At1g15670 F-box/kelch-repeat protein At1g15670, Arabidopsis thaliana

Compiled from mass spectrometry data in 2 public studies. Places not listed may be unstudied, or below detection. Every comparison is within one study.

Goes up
• nitrogen starvation vs control with nitrogen, in atg7 knockout [Arabidopsis thaliana plants]: quantified only in atg7 N starvation (n=4)
• nitrogen starvation vs control with nitrogen, in atg8 nine-gene mutant [Arabidopsis thaliana plants]: quantified only in atg8 N starvation (n=4)

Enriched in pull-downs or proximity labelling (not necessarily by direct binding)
• AHA-labelled click enrichment vs no-AHA control [click-enriched newly synthesized proteins from Arabidopsis thaliana seedlings]: quantified only in AHA unstressed (n=4)